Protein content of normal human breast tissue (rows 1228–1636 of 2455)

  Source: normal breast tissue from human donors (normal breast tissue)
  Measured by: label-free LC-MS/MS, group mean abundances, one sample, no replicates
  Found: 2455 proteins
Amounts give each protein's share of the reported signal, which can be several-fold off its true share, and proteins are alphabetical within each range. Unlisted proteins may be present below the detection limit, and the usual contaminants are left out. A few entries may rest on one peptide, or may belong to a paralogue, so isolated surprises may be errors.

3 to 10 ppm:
gene	name
A0A087WV05	c-Myc-binding protein
A0A0B4J2A0	Carbohydrate kinase FGGY N-terminal domain-containing protein
ABAT	4-aminobutyrate aminotransferase, mitochondrial
ABCE1	ATP-binding cassette sub-family E member 1
ACACA	Acetyl-CoA carboxylase 1
ACADM	Medium-chain specific acyl-CoA dehydrogenase, mitochondrial
ACADS	Short-chain specific acyl-CoA dehydrogenase, mitochondrial
ACOX1	Peroxisomal acyl-coenzyme A oxidase 1
ACTR10	Actin-related protein 10
ADAR	Double-stranded RNA-specific adenosine deaminase
ADD3	Gamma-adducin
ADSL	Adenylosuccinate lyase
AFG2B	ATPase family gene 2 protein homolog B
AIF1	Allograft inflammatory factor 1
AIP	AH receptor-interacting protein
ALCAM	CD166 antigen
ALDH1B1	Aldehyde dehydrogenase X, mitochondrial
ALDH5A1	Succinate-semialdehyde dehydrogenase, mitochondrial
AP3B1	AP-3 complex subunit beta-1
APOOL	MICOS complex subunit MIC27
APPL1	DCC-interacting protein 13-alpha
ARF4	ADP-ribosylation factor 4
ASAH1	Acid ceramidase
ASMTL	Probable bifunctional dTTP/UTP pyrophosphatase/methyltransferase protein
ATOX1	Antioxidant 1 copper chaperone
ATP5F1E	ATP synthase F(1) complex subunit epsilon, mitochondrial
ATXN10	Ataxin-10
BAG6	Large proline-rich protein BAG6
BCL2L2-PABPN1	BCL2L2-PABPN1 readthrough
BCLAF1	Bcl-2-associated transcription factor 1
BID	BH3-interacting domain death agonist
BOLA2B	BolA family member 2B
BPNT1	3'(2'),5'-bisphosphate nucleotidase 1
BZW1	eIF5-mimic protein 2
C1QA	Complement C1q subcomponent subunit A
C4BPA	C4b-binding protein alpha chain
C6	Complement component C6
CA4	Carbonic anhydrase 4
CCAR1	Cell division cycle and apoptosis regulator protein 1
CCAR2	Cell cycle and apoptosis regulator protein 2
CCN5	CCN family member 5
CD109	CD109 antigen
CD163	Scavenger receptor cysteine-rich type 1 protein M130
CD74	HLA class II histocompatibility antigen gamma chain
CD84	SLAM family member 5
CDH1	Cadherin-1
CDH11	Cadherin-11
CFHR1	Complement factor H-related protein 1
CHDH	Choline dehydrogenase, mitochondrial
CHP1	Calcineurin B homologous protein 1
CHST14	Carbohydrate sulfotransferase 14
CISD1	CDGSH iron-sulfur domain-containing protein 1
CISD2	CDGSH iron-sulfur domain-containing protein 2
CLTB	Clathrin light chain B
CNIH4	Protein cornichon homolog 4
COL3A1	Collagen alpha-1(III) chain
COL4A6	Collagen type IV alpha 6 chain
COPE	Coatomer subunit epsilon
CPB1	Carboxypeptidase B
CPM	Carboxypeptidase M
CPSF6	Cleavage and polyadenylation specificity factor subunit 6
CPXM1	Probable carboxypeptidase X1
CRK	Adapter molecule crk
CRTAP	Cartilage-associated protein
CRYZ	Quinone oxidoreductase
CSE1L	Exportin-2
CSK	Tyrosine-protein kinase CSK
CSNK1A1	Casein kinase 1 alpha 1
CSRP2	Cysteine and glycine rich protein 2
CTHRC1	Collagen triple helix repeat-containing protein 1
CTSC	Dipeptidyl peptidase 1
CYRIA	CYFIP-related Rac1 interactor A
DAZAP1	DAZ-associated protein 1
DBT	Dihydrolipoamide acetyltransferase component of pyruvate dehydrogenase complex
DCLK1	Serine/threonine-protein kinase DCLK1
DDRGK1	DDRGK domain-containing protein 1
DDX5	Probable ATP-dependent RNA helicase DDX5
DEK	DEK proto-oncogene
DENR	Density-regulated protein
DES	Desmin
DHRS2	Dehydrogenase/reductase SDR family member 2, mitochondrial
DHX15	ATP-dependent RNA helicase DHX15
DKC1	H/ACA ribonucleoprotein complex subunit DKC1
DMD	Dystrophin
DNAJA1	DnaJ homolog subfamily A member 1
DNHD1	Dynein heavy chain domain-containing protein 1
DPP7	Dipeptidyl peptidase 2
DPT	Dermatopontin
DYNLL2	Dynein light chain 2, cytoplasmic
E9PSI1	Transmembrane 9 superfamily member
ECE1	Endothelin converting enzyme 1
ECHDC3	Enoyl-CoA hydratase domain-containing protein 3, mitochondrial
ECI2	Enoyl-CoA delta isomerase 2
EFHD2	EF-hand domain-containing protein D2
EGFR	Epidermal growth factor receptor
EIF1	Eukaryotic translation initiation factor 1
EIF2B4	Eukaryotic translation initiation factor 2B subunit delta
EIF2S1	Eukaryotic translation initiation factor 2 subunit 1
EIF3C	Eukaryotic translation initiation factor 3 subunit C
EIF3I	Eukaryotic translation initiation factor 3 subunit I
EIF4EBP1	Eukaryotic translation initiation factor 4E-binding protein 1
EIF4G2	Eukaryotic translation initiation factor 4 gamma 2
EIF4H	Eukaryotic translation initiation factor 4H
ELOB	Elongin B
ENPP1	Ectonucleotide pyrophosphatase/phosphodiesterase family member 1
EPB41L1	Erythrocyte membrane protein band 4.1 like 1
EPHX2	Bifunctional epoxide hydrolase 2
ERLIN1	Erlin-1
ERO1A	ERO1-like protein alpha
ETFDH	Electron transfer flavoprotein-ubiquinone oxidoreductase
EVL	Ena/VASP-like protein
EXOC4	Exocyst complex component 4
FAM98B	Protein FAM98B
FARSA	Phenylalanine--tRNA ligase alpha subunit
FBLN2	Fibulin-2
FECH	Ferrochelatase, mitochondrial
FKBP11	Peptidyl-prolyl cis-trans isomerase FKBP11
FKBP3	Peptidyl-prolyl cis-trans isomerase FKBP3
FKBP4	Peptidyl-prolyl cis-trans isomerase FKBP4
FKBP9	Peptidyl-prolyl cis-trans isomerase FKBP9
FOLR2	Folate receptor beta
GALK1	Galactokinase
GARS1	Glycine--tRNA ligase
GDI1	Rab GDP dissociation inhibitor alpha
GGH	Gamma-glutamyl hydrolase
GLA	Alpha-galactosidase
GLRX3	Glutaredoxin-3
GLUL	Glutamine synthetase
GLYR1	Cytokine-like nuclear factor N-PAC
GM2A	Ganglioside GM2 activator
GMPS	GMP synthase [glutamine-hydrolyzing]
GNA13	Guanine nucleotide-binding protein subunit alpha-13
GNAS	GNAS complex locus
GOLGA2	Golgin A2
GOLPH3	Golgi phosphoprotein 3
GPAM	Glycerol-3-phosphate acyltransferase 1, mitochondrial
HARS1	Histidine--tRNA ligase, cytoplasmic
HBG2	Hemoglobin subunit gamma-2
HDAC2	Histone deacetylase 2
HDAC4	Histone deacetylase
HDHD5	Haloacid dehalogenase-like hydrolase domain-containing 5
HEXA	Beta-hexosaminidase
HMOX2	heme oxygenase (biliverdin-producing)
HNMT	Histamine N-methyltransferase
HNRNPA0	Heterogeneous nuclear ribonucleoprotein A0
HNRNPDL	Heterogeneous nuclear ribonucleoprotein D-like
HPCAL1	Hippocalcin-like protein 1
HPGDS	Hematopoietic prostaglandin D synthase
HPRT1	Hypoxanthine-guanine phosphoribosyltransferase
HUWE1	E3 ubiquitin-protein ligase HUWE1
IARS1	Isoleucine--tRNA ligase, cytoplasmic
ICAM1	Intercellular adhesion molecule 1
IGHV1-18	Immunoglobulin heavy variable 1-18
IGHV3OR16-12	Immunoglobulin heavy variable 3/OR16-12 (non-functional)
IGHV4-28	Immunoglobulin heavy variable 4-28
IGHV5-51	Immunoglobulin heavy variable 5-51
IGKV1-6	Immunoglobulin kappa variable 1-6
IGKV1-9	Immunoglobulin kappa variable 1-9
IMPDH	Inosine-5'-monophosphate dehydrogenase
INPP4B	phosphatidylinositol-3,4-bisphosphate 4-phosphatase
ISOC2	Isochorismatase domain-containing protein 2
IST1	IST1 homolog
ITGA2	Integrin alpha-2
ITGAV	Integrin alpha-V
IVD	Isovaleryl-CoA dehydrogenase, mitochondrial
KARS1	Lysine--tRNA ligase
KDELR2	ER lumen protein-retaining receptor 2
KPNA4	Importin subunit alpha-3
LAMTOR1	Ragulator complex protein LAMTOR1
LAMTOR3	Ragulator complex protein LAMTOR3
LANCL1	Glutathione S-transferase LANCL1
LASP1	LIM and SH3 domain protein 1
LILRB5	Leukocyte immunoglobulin-like receptor subfamily B member 5
LMBRD2	G-protein coupled receptor-associated protein LMBRD2
LMCD1	LIM and cysteine-rich domains protein 1
LRPAP1	Alpha-2-macroglobulin receptor-associated protein
LSM1	U6 snRNA-associated Sm-like protein LSm1
LSM2	U6 snRNA-associated Sm-like protein LSm2
LSM3	U6 snRNA-associated Sm-like protein LSm3
LSM8	U6 snRNA-associated Sm-like protein LSm8
LTF	Lactotransferrin
LUC7L2	Putative RNA-binding protein Luc7-like 2
LYPLA1	Acyl-protein thioesterase 1
LYPLA2	Acyl-protein thioesterase 2
LYVE1	Lymphatic vessel endothelial hyaluronic acid receptor 1
LYZ	Lysozyme C
MACROD1	Mono-ADP ribosylhydrolase 1
MAGOH	Protein mago nashi homolog
MANF	Mesencephalic astrocyte-derived neurotrophic factor
MAP1S	Microtubule-associated protein 1S
MAPKBP1	Mitogen-activated protein kinase-binding protein 1
MARS1	Methionine--tRNA ligase, cytoplasmic
MAT2A	S-adenosylmethionine synthase isoform type-2
MCTS1	Malignant T-cell-amplified sequence 1
ME1	NADP-dependent malic enzyme
MFAP5	Microfibrillar-associated protein 5
MFGE8	Lactadherin
MPC2	Mitochondrial pyruvate carrier 2
MPST	3-mercaptopyruvate sulfurtransferase
MT-ND1	NADH-ubiquinone oxidoreductase chain 1
MXRA7	Matrix-remodeling-associated protein 7
MYDGF	Myeloid derived growth factor
MYO1D	Unconventional myosin-Id
NASP	Nuclear autoantigenic sperm protein
NAXE	NAD(P)H-hydrate epimerase
NCEH1	Neutral cholesterol ester hydrolase 1
NCK1	SH2/SH3 adapter protein NCK1
NCKAP1	NCK associated protein 1
NCLN	BOS complex subunit NCLN
NDRG1	Protein NDRG1
NDUFA4	Cytochrome c oxidase subunit NDUFA4
NDUFB9	NADH dehydrogenase [ubiquinone] 1 beta subcomplex subunit 9
NDUFS6	NADH dehydrogenase [ubiquinone] iron-sulfur protein 6, mitochondrial
NDUFS7	NADH dehydrogenase [ubiquinone] iron-sulfur protein 7, mitochondrial
NHLRC2	NHL repeat-containing protein 2
NIT2	Omega-amidase NIT2
NME3	Nucleoside diphosphate kinase 3
NOL3	Nucleolar protein 3
NOMO1	Nodal modulator 1
NPLOC4	NPL4 homolog, ubiquitin recognition factor
NPTN	Neuroplastin
NRM	Nurim
NSFL1C	NSFL1 cofactor p47
NUCB1	Nucleobindin-1
NUDT21	Cleavage and polyadenylation specificity factor subunit 5
NUDT5	Nudix hydrolase 5
NUP210	Nuclear pore membrane glycoprotein 210
OCIAD1	OCIA domain-containing protein 1
OSBPL8	Oxysterol-binding protein-related protein 8
OXCT1	Succinyl-CoA:3-ketoacid coenzyme A transferase 1, mitochondrial
P4HA2	Prolyl 4-hydroxylase subunit alpha-2
PAFAH1B1	Platelet-activating factor acetylhydrolase IB subunit alpha
PCCB	Propionyl-CoA carboxylase subunit beta
PCNA	Proliferating cell nuclear antigen
PDCD5	Programmed cell death protein 5
PDGFRB	Platelet-derived growth factor receptor beta
PDP1	[Pyruvate dehydrogenase [acetyl-transferring]]-phosphatase 1, mitochondrial
PFN2	Profilin-2
PGM3	Phosphoacetylglucosamine mutase
PI16	Peptidase inhibitor 16
PIR	Pirin
PITPNA	Phosphatidylinositol transfer protein alpha isoform
PITPNB	Phosphatidylinositol transfer protein beta isoform
PLD3	Phospholipase D family member 3
PLIN2	Perilipin-2
PLVAP	Plasmalemma vesicle-associated protein
PML	Protein PML
PON2	Paraoxonase
POR	NADPH--cytochrome P450 reductase
PPIC	Peptidyl-prolyl cis-trans isomerase C
PPIF	Peptidyl-prolyl cis-trans isomerase F, mitochondrial
PPM1F	Protein phosphatase 1F
PPP1CB	Serine/threonine-protein phosphatase
PPT1	Palmitoyl-protein thioesterase 1
PREP	Prolyl endopeptidase
PREX1	Phosphatidylinositol 3,4,5-trisphosphate-dependent Rac exchanger 1 protein
PRKAR2A	cAMP-dependent protein kinase type II-alpha regulatory subunit
PRKRA	Interferon-inducible double-stranded RNA-dependent protein kinase activator A
PRNP	Major prion protein
PRPF19	Pre-mRNA-processing factor 19
PRPS1	Ribose-phosphate pyrophosphokinase 1
PSMB6	Proteasome subunit beta type-6
PSMB8	Proteasome subunit beta type-8
PSMB9	Proteasome subunit beta type-9
PSMD1	26S proteasome non-ATPase regulatory subunit 1
PSMD14	26S proteasome non-ATPase regulatory subunit 14
PSMD3	26S proteasome non-ATPase regulatory subunit 3
PSMD4	26S proteasome non-ATPase regulatory subunit 4
PSMF1	Proteasome inhibitor PI31 subunit
PTER	N-acetyltaurine hydrolase
PTGES2	Prostaglandin E synthase 2
PTGES3	Prostaglandin E synthase 3
PTGFRN	Prostaglandin F2 receptor negative regulator
PTGIS	Prostacyclin synthase
PTGR1	Prostaglandin reductase 1
PTH1R	Parathyroid hormone/parathyroid hormone-related peptide receptor
PTMS	Parathymosin
PTPN6	Tyrosine-protein phosphatase non-receptor type 6
PTRH2	aminoacyl-tRNA hydrolase
PURA	Transcriptional activator protein Pur-alpha
PXDN	Peroxidasin homolog
QARS1	Glutamine--tRNA ligase
QNG1	Queuosine 5'-phosphate N-glycosylase/hydrolase
RAB31	Ras-related protein Rab-31
RAB5B	Ras-related protein Rab-5B
RAB6A	Ras-related protein Rab-6A
RAB8A	Ras-related protein Rab-8A
RANBP1	RAN binding protein 1
RAP1GDS1	Rap1 GTPase-GDP dissociation stimulator 1
RAPH1	Ras association (RalGDS/AF-6) and pleckstrin homology domains 1
RBBP7	Histone-binding protein RBBP7
RBBP9	Serine hydrolase RBBP9
RBP1	Retinol binding protein 1
RCC2	Protein RCC2
RELA	Transcription factor p65
RFTN1	Raftlin
RIDA	2-iminobutanoate/2-iminopropanoate deaminase
RNASE4	Ribonuclease 4
RPA3	Replication protein A 14 kDa subunit
RPL19	Ribosomal protein L19
RPL22	Large ribosomal subunit protein eL22
RPL27A	Large ribosomal subunit protein uL15
RPL28	60S ribosomal protein L28
RPL32	Ribosomal protein L32
RPL35A	Large ribosomal subunit protein eL33
RPRD1B	Regulation of nuclear pre-mRNA domain-containing protein 1B
RPS14	Small ribosomal subunit protein uS11
RPS21	Small ribosomal subunit protein eS21
RPS27L	40S ribosomal protein S27
RPS28	Small ribosomal subunit protein eS28
RTRAF	RNA transcription, translation and transport factor protein
S100A16	Protein S100-A16
SACM1L	SAC1 like phosphatidylinositide phosphatase
SBDS	Ribosome maturation protein SBDS
SCGB1D2	Secretoglobin family 1D member 2
SCPEP1	Retinoid-inducible serine carboxypeptidase
SCRN2	Secernin 2
SEC24C	Protein transport protein Sec24C
SEC61A1	SEC61 translocon subunit alpha 1
SEL1L	Protein sel-1 homolog 1
SEPHS1	Selenide, water dikinase 1
SEPTIN8	Septin-8
SERPINB1	Leukocyte elastase inhibitor
SERPINB9	Serpin B9
SF3B3	Splicing factor 3B subunit 3
SFXN1	Sideroflexin-1
SH3BGRL2	SH3 domain-binding glutamic acid-rich-like protein 2
SH3KBP1	SH3 domain containing kinase binding protein 1
SHMT1	Serine hydroxymethyltransferase, cytosolic
SHMT2	Serine hydroxymethyltransferase, mitochondrial
SIN3A	SIN3 transcription regulator family member A
SLC1A5	Neutral amino acid transporter B(0)
SLC25A11	Mitochondrial 2-oxoglutarate/malate carrier protein
SLC25A12	Electrogenic aspartate/glutamate antiporter SLC25A12, mitochondrial
SLC25A4	ADP/ATP translocase 1
SLC2A1	Solute carrier family 2, facilitated glucose transporter member 1
SLC3A2	Solute carrier family 3 member 2
SLC44A2	Choline transporter-like protein 2
SMARCA5	SWI/SNF-related matrix-associated actin-dependent regulator of chromatin subfamily A member 5
SMC1A	Structural maintenance of chromosomes protein 1A
SMC3	Structural maintenance of chromosomes protein 3
SMS	Spermine synthase
SMU1	WD40 repeat-containing protein SMU1
SNRPA	U1 small nuclear ribonucleoprotein A
SNRPD1	Small nuclear ribonucleoprotein Sm D1
SNX1	Sorting nexin-1
SNX9	Sorting nexin 9
SORBS3	Vinexin
SORD	Sorbitol dehydrogenase
SPARCL1	SPARC-like protein 1
SPCS1	Signal peptidase complex subunit 1
SPCS3	Signal peptidase complex subunit 3
SPTB	Spectrin beta chain, erythrocytic
SRM	Spermidine synthase
SRP54	Signal recognition particle subunit SRP54
SRP72	Signal recognition particle subunit SRP72
SRSF11	Serine and arginine rich splicing factor 11
SSR1	Translocon-associated protein subunit alpha
STAT2	Signal transducer and activator of transcription 2
STOML2	Stomatin-like protein 2, mitochondrial
STX12	Syntaxin-12
STX4	Syntaxin-4
STX8	Syntaxin-8
SULT1A1	Sulfotransferase 1A1
SUN1	Sad1 and UNC84 domain containing 1
SUSD2	Sushi domain-containing protein 2
TBCB	Tubulin folding cofactor B
TBXAS1	HCG14925, isoform CRA_a
TECR	very-long-chain enoyl-CoA reductase
TEX10	Testis-expressed protein 10
TFAM	Transcription factor A, mitochondrial
THBS2	Thrombospondin 2
TIMM44	Mitochondrial import inner membrane translocase subunit TIM44
TIMP1	Metalloproteinase inhibitor 1
TJP1	Tight junction protein 1
TM9SF3	Transmembrane 9 superfamily member 3
TMED4	Transmembrane emp24 domain-containing protein 4
TNFAIP2	Tumor necrosis factor alpha-induced protein 2
TOR1AIP1	Torsin 1A interacting protein 1
TP53I3	Quinone oxidoreductase PIG3
TPR	Nucleoprotein TPR
TRA2B	Transformer-2 protein homolog beta
TRAPPC3	Trafficking protein particle complex subunit 3
TSTD1	Thiosulfate:glutathione sulfurtransferase
TTC38	Tetratricopeptide repeat protein 38
TXNDC12	Thioredoxin domain-containing protein 12
U2AF1	Splicing factor U2AF 35 kDa subunit
U2AF2	Splicing factor U2AF 65 kDa subunit
UBA6	Ubiquitin-like modifier-activating enzyme 6
UBE2K	Ubiquitin-conjugating enzyme E2 K
UBTF	Nucleolar transcription factor 1
UFC1	Ubiquitin-fold modifier-conjugating enzyme 1
UPF1	Regulator of nonsense transcripts 1
UQCRB	Cytochrome b-c1 complex subunit 7
UTRN	Utrophin
VBP1	Prefoldin subunit 3
VIRMA	Protein virilizer homolog
VKORC1L1	vitamin-K-epoxide reductase (warfarin-sensitive)
VPS25	Vacuolar protein-sorting-associated protein 25
VPS26A	Vacuolar protein sorting-associated protein 26A
VPS28	Vacuolar protein sorting-associated protein 28 homolog
VPS33A	VPS33A core subunit of CORVET and HOPS complexes
VPS45	Vacuolar protein sorting 45 homolog
VPS4B	Vacuolar protein sorting-associated protein 4B
VWA5B1	von Willebrand factor A domain-containing protein 5B1
XPNPEP1	Xaa-Pro aminopeptidase 1
XPO7	Exportin 7
YKT6	Synaptobrevin homolog YKT6
ZEB1	Zinc finger E-box-binding homeobox 1